EREX PX domain-containing protein EREX in Arabidopsis thaliana

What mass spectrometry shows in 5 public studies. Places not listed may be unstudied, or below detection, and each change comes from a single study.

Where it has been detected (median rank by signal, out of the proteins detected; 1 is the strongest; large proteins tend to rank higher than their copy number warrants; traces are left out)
• cultured cells [rank 1600 of 4700 (2 studies, 1300 to 2000)]
• seedling [rank 3300 of 6000 (2 studies, 2800 to 3800)]
• seed [rank 5300 of 7800 (1 study)]